## Arabidopsis thaliana At4g16380 (Heavy metal transport/detoxification superfamily protein) [AT4G16380]

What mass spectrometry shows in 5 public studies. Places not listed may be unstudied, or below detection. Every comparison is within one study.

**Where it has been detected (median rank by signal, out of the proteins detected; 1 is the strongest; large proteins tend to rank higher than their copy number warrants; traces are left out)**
* leaf [rank 1700 of 3400 (2 studies, 1300 to 2200)]
* whole plant [rank 2800 of 7500 (2 studies, 2700 to 2800)]

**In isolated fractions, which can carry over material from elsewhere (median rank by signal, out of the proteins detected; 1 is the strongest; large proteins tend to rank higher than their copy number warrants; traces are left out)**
* leaf, cell wall [rank 210 of 2300 (1 study)]